AMY2B (Alpha-amylase), Felis catus

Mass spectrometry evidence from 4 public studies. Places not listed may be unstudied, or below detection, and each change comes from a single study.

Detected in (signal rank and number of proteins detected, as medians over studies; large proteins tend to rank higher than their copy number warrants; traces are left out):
  blood serum: no. 200 of 1600 (1 study)
  urine: no. 140 of 200 (1 study)
  connective tissue: no. 1000 of 1800 (1 study)
  renal medulla: no. 1700 of 2400 (1 study)